Title: Equus caballus THNSL1 (threonine synthase-like 1 (S. cerevisiae))

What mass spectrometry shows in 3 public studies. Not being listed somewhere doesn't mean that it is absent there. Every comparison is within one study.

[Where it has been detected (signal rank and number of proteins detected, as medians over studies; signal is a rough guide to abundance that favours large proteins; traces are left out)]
- right ventricle	rank 1400 of 4600 (1 study)
- right atrium	rank 1500 of 3900 (2 studies, 1300 to 1700)
- left ventricle	rank 1700 of 3600 (2 studies, 1600 to 1700)
- left atrium	rank 1600 of 3100 (3 studies, 1400 to 1700)